== Macaca mulatta WDR7, WD repeat-containing protein 7 ==

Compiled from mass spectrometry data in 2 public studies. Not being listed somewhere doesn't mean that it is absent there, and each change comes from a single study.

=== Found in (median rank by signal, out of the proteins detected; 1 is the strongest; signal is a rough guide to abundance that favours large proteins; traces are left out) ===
  entorhinal cortex: #330 of 1300 (1 study)
  supramarginal gyrus: #770 of 6200 (1 study)
  frontal pole: #820 of 6000 (1 study)
  superior temporal gyrus: #860 of 6000 (1 study)
  hippocampus: #860 of 5800 (1 study)
  hypothalamus: #1100 of 6100 (1 study)
  ovary: #1400 of 4400 (1 study)
  pituitary gland: #2900 of 7200 (1 study)
  spleen: #3200 of 6400 (1 study)
  adrenal gland: #3900 of 7100 (1 study)